== Arabidopsis thaliana PIP2-2 (Aquaporin PIP2-2) [P43287] ==

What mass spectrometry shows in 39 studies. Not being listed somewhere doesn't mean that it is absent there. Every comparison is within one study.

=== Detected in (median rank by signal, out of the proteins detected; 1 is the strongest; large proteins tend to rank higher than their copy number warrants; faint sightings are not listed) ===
• root: no. 290 of 4800 (7 studies, 94 to 960)
• seedling (Arabidopsis thaliana with Actinacidiphila bryophytorum): no. 720 of 2400 (1 study)
• seedling (Arabidopsis thaliana with Actinacidiphila cocklensis): no. 750 of 2400 (1 study)
• seedling: no. 1200 of 4200 (14 studies, middle half 730 to 1600)
• rosette: no. 1400 of 4600 (2 studies, 940 to 2000)
• leaf: no. 1200 of 3100 (5 studies, 240 to 1500)
• whole plant: no. 1700 of 4600 (5 studies, 920 to 4300)
• shoot: no. 1800 of 4400 (5 studies, 780 to 2000)

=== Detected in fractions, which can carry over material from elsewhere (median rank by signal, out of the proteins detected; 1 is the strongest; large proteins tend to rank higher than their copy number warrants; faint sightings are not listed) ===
• root, plasma membrane: no. 110 of 4800 (1 study)
• leaf, membranes: no. 420 of 2000 (2 studies, 160 to 690)

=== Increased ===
• 10 mM KNO3 vs 1 mM KNO3, in Col-0 wild type — roots of 11-day-old Arabidopsis thaliana seedlings — 2.1-fold (n=4)
• 10 mM KNO3 vs 1 mM KNO3, in nlp7 mutant — roots of 11-day-old Arabidopsis thaliana seedlings — 1.8-fold (n=4)
• 10 mM KNO3 vs 1 mM KNO3, in anac mutant — roots of 11-day-old Arabidopsis thaliana seedlings — 1.8-fold (n=3)
• heterozygous uS10c deletion vs wild type — 3-day-old Arabidopsis thaliana seedlings — 1.6-fold (n=3)
• carbon starvation vs control with carbon — Arabidopsis thaliana Col-0 plants — 1.6-fold (n=4)

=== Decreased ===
• pNHP1 line vs wild type — leaves of 28-day-old Arabidopsis thaliana plants — 2.5-fold (n=3)
• pNHP2 line vs wild type — leaves of 28-day-old Arabidopsis thaliana plants — 2.7-fold (n=3)
• 72 h white light vs 0 h (etiolated) — whole seedlings of Arabidopsis thaliana Col-0 grown 3 days in the dark — 1.6-fold (n=3)
• 96 h white light vs 0 h (etiolated) — whole seedlings of Arabidopsis thaliana Col-0 grown 3 days in the dark — 1.6-fold (n=3)
• 150 mM NaCl for 2 days vs untreated, in Col-0 — seedlings of Arabidopsis thaliana Col-0 — 1.5-fold (n=3)
• rof1 rof2 double mutant vs wild type, both at 22 °C — rof1 rof2 double mutant Arabidopsis thaliana seedlings vs wild-type Arabidopsis thaliana seedlings — 3.4-fold (n=3)
• rof1 rof2 double mutant vs wild type, both after heat acclimation at 37 °C — rof1 rof2 double mutant Arabidopsis thaliana seedlings vs wild-type Arabidopsis thaliana seedlings — 3-fold (n=3)
• proUBQ10::sfGFP-MfnG (OMY-producing) vs wild type — shoots of 14-day-old Arabidopsis thaliana seedlings grown on MS Gelzan plates — 3.2-fold (n=3)
• nitrogen starvation vs control with nitrogen, in atg7 knockout — Arabidopsis thaliana plants — 2.5-fold (n=4)
• nitrogen starvation vs control with nitrogen, in atg8 nine-gene mutant — Arabidopsis thaliana plants — 1.7-fold (n=4)

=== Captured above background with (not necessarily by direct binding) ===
• TurboID-YFP-LTI6b pull-down vs untagged rhm1-1 background — streptavidin pull-downs from biotin-treated rhm1-1 mutant seedlings expressing TurboID-YFP-LTI6b vs streptavidin pull-downs from biotin-treated rhm1-1 mutant seedlings without TurboID construct — 3.2-fold (n=3)
• NRL5-miniTurbo pull-down vs promoter-only YFP-miniTurbo, both on control plates — miniTurbo proximity-labelling pull-downs from Arabidopsis thaliana seedlings — 3.5-fold (n=6)
• AtMC3-GFP pull-down vs wild-type (no GFP) pull-down, both after water withdrawal for 5 days — anti-GFP pull-downs from 3-week-old Arabidopsis thaliana plants — 7.6-fold (n=4)